TIMM10 (Mitochondrial import inner membrane translocase subunit), Gallus gallus

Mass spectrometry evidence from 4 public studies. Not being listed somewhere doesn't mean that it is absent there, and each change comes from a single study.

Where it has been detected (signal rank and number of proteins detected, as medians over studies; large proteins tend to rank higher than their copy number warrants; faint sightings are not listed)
- liver — no. 1100 of 5300 (1 study)
- brain — no. 1800 of 6300 (1 study)
- DT40 cells — no. 2200 of 5100 (2 studies, 1600 to 2800)